**SAOUHSC_00921 3-oxoacyl-[acyl-carrier-protein] synthase 2, Staphylococcus aureus**

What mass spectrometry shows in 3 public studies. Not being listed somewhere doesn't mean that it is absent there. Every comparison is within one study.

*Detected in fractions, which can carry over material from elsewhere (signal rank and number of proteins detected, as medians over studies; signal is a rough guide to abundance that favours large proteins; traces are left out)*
cultured cells, cell surface | rank 58 of 750 (1 study)

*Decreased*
ciprofloxacin-sensitive Staphylococcus aureus (strain NCTC 8325 background) | A549 cell infection environment vs TSB medium | 1.5× (n=3)

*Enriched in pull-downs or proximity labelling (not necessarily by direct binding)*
streptavidin pull-downs of desthiobiotin-clicked proteins from Staphylococcus aureus NCTC 8325 cells | MpPPyneOX probe pull-down vs DMSO control pull-down | 3.2× (n=3)
streptavidin pull-downs of desthiobiotin-clicked proteins from Staphylococcus aureus NCTC 8325 cells | iBynePOX probe pull-down vs DMSO control pull-down | 2.8× (n=3)